## C1H11ORF54, DUF1907 domain-containing protein in Gallus gallus

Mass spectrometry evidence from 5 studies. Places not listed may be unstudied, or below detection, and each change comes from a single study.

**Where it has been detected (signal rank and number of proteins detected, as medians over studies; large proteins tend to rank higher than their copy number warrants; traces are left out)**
- bursa of Fabricius (Gallus gallus with Reticuloendotheliosis virus) | rank 1400 of 5600 (1 study)
- chondrogenic micromass culture | rank 1500 of 5900 (1 study)
- DT40 cells | rank 1600 of 6100 (1 study)
- liver | rank 840 of 1200 (1 study)
- midbrain | rank 2000 of 5800 (1 study)

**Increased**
- chondrogenic micromass cultures from chicken embryonic limb bud chondroprogenitor cells; day 15 vs day 1 of chondrogenic culture: 2.3x (n=3)
- chondrogenic micromass cultures from chicken embryonic limb bud chondroprogenitor cells; day 6 vs day 1 of chondrogenic culture: 3.2x (n=3)